# NP_001026962.1 (histone H1.3-like protein), Sus scrofa

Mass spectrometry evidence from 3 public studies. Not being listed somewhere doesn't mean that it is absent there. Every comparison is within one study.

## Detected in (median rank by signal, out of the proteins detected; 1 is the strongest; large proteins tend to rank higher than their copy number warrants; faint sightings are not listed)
- muscle satellite cells — rank 170 of 2700 (1 study)
- mandibular alveolar bone — rank 82 of 400 (1 study)
- maxillary alveolar bone — rank 110 of 430 (1 study)
- skeletal muscle — rank 1000 of 2100 (1 study)

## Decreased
- satellite cells isolated from skeletal muscle of 3-day-old pigs and expanded in culture | differentiated vs proliferating, DMD | 2.4x (n=4)